Title: PA1333 – Lipoprotein in Pseudomonas aeruginosa

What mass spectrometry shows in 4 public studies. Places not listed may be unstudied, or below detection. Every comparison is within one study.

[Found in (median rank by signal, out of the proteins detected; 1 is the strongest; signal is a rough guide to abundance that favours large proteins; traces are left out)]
- cultured cells	no. 1600 of 3400 (2 studies, 1300 to 1900)

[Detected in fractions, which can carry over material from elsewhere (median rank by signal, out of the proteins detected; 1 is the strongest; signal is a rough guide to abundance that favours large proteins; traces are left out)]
- cultured cells, membranes	no. 80 of 430 (1 study)

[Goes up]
- hydrogen peroxide (2 h) vs untreated 2 h control, in Pseudomonas aeruginosa clinical isolate LESB58 grown in cation-adjusted Mueller-Hinton broth: 1.5x (n=4)
- oxaborole-resistant mutant 5 vs wild type, in Pseudomonas aeruginosa cultured in LB medium to early stationary phase: 4x (n=4)
- oxaborole-resistant mutant 7 vs wild type, in Pseudomonas aeruginosa cultured in LB medium to early stationary phase: 3.7x (n=4)
- oxaborole-resistant mutant 10 vs wild type, in Pseudomonas aeruginosa cultured in LB medium to early stationary phase: 4x (n=4)
- oxaborole-resistant mutant 11 vs wild type, in Pseudomonas aeruginosa cultured in LB medium to early stationary phase: 3.9x (n=4)